yidE (Putative transport protein YidE) in Escherichia coli [P60872]

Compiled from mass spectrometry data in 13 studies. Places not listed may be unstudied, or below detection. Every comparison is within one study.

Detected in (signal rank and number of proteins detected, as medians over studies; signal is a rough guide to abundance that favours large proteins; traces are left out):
* cultured cells: #1400 of 2500 (9 studies, middle half 1300 to 1700)

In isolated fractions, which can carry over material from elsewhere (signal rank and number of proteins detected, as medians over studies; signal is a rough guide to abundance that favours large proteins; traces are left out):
* cultured cells, protein aggregates: #430 of 2400 (1 study)
* cultured cells, membrane vesicles, gradient fraction 4: #560 of 2000 (1 study)

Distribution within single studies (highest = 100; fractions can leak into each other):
* fractions of cultured cells: membrane vesicles, gradient fraction 4 100, membrane vesicles, gradient fraction 3 90, membrane vesicles, gradient fraction 5 81, membrane vesicles, gradient fraction 2 63, down to membrane vesicles 33

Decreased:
* nitroxoline-resistant mutant M7 vs wild type — Escherichia coli ATCC 25922 grown to early stationary phase in Mueller-Hinton broth — 1.6x (n=4)
* corramycin (0.125x MIC) vs DMSO — Escherichia coli ATCC 25922 cells grown in LB to early stationary phase — 1.9x (n=4)

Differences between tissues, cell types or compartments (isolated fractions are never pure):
* Tris/Triton X-100-soluble fraction vs Tris-soluble fraction — Escherichia coli K-12 MG1655 cells grown in LB to early stationary phase — quantified only in Triton-soluble (n=3)